Yip1 domain family member 3 (YIPF3) in Chlorocebus sabaeus

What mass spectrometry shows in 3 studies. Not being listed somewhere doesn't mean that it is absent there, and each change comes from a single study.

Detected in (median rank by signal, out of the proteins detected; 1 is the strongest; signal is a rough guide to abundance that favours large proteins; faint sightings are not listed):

Vero E6 cells (Chlorocebus sabaeus with Severe acute respiratory syndrome coronavirus 2) [rank 2800 of 4400 (1 study)]
Vero E6 cells [rank 4300 of 6100 (1 study)]
COS-7 cells [rank 5500 of 7900 (1 study)]